PA 18:0_18:1

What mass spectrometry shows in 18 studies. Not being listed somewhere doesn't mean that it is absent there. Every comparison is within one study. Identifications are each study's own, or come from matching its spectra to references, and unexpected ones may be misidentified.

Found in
• blood plasma (Homo sapiens)	2 studies
• brain (Mus musculus)	2 studies
• whole body (Haemonchus contortus)	1 study
• latex (Hevea brasiliensis)	1 study
• latex (Hevea guianensis)	1 study
• latex (Hevea pauciflora)	1 study
• latex (Hevea spruceana)	1 study
• tongue (Homo sapiens)	1 study
• cerebrospinal fluid (Homo sapiens)	1 study
• HCT116 spheroids (Homo sapiens)	1 study
• HT-29 spheroids (Homo sapiens)	1 study
• MIA PaCa-2 cells (Homo sapiens)	1 study
• blood (Homo sapiens)	1 study
• brain (Mesocricetus auratus)	1 study
• basal ganglia (Mus musculus)	1 study
• cerebellum (Mus musculus)	1 study
• hippocampus (Mus musculus)	1 study
• medulla (Mus musculus)	1 study
• midbrain (Mus musculus)	1 study
• pons (Mus musculus)	1 study
• thalamus (Mus musculus)	1 study
• liver (Mus musculus)	1 study
• cerebrum (Mus musculus)	1 study
• spinal cord (Mus musculus)	1 study
• bone marrow-derived macrophages (Mus musculus)	1 study
• cortex (Mus musculus)	1 study
• spleen (Myotis lucifugus)	1 study
• spleen (Myotis lucifugus with Pseudogymnoascus destructans)	1 study

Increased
• 16 weeks vs 3 weeks old [cerebellum of male and female C57BL/6NCrl mice]: 4.4x (n=16)

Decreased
• sulfatide deficiency vs control [cerebrum of adult CST fl/fl mice]: 1.9x (n=6)
• sulfatide deficiency vs control, both Trem2 knockout [cerebrum of adult CST fl/fl mice]: 1.9x (n=4)

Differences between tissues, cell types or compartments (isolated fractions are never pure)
• cerebellum vs cerebral cortex, both 16 weeks old [Mus musculus]: 2.8x higher (n=16)